Arabidopsis thaliana At5g55140, Large ribosomal subunit protein uL30m [AT5G55140]

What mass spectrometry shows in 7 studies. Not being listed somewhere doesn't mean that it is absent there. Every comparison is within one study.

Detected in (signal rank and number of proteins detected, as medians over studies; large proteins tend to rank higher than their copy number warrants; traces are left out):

- root  #2600 of 7100 (2 studies, 2200 to 2900)
- cell suspension culture  #2500 of 4800 (1 study)

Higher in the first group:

- leaves of mature rosette of Arabidopsis thaliana | ciaf1-1 mutant vs wild type Col-0 | 1.3x (n=2)

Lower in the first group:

- Arabidopsis thaliana Col-0 plants | carbon starvation vs control with carbon | 1.6x (n=4)

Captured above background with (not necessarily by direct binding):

- anti-HA pull-downs from mitochondria purified from Arabidopsis thaliana | mtIF3-HA pull-down vs wild-type control pull-down | quantified only in mtIF3-HA (n=2)
- streptavidin pull-downs from 7-day-old Arabidopsis thaliana seedlings expressing TurboID-Venus-ROP6 vs streptavidin pull-downs from 7-day-old Arabidopsis thaliana seedlings expressing TurboID-YFP | TurboID-ROP6 pull-down vs TurboID-YFP alone, both IAA-treated | quantified only in ROP6 IAA (n=3)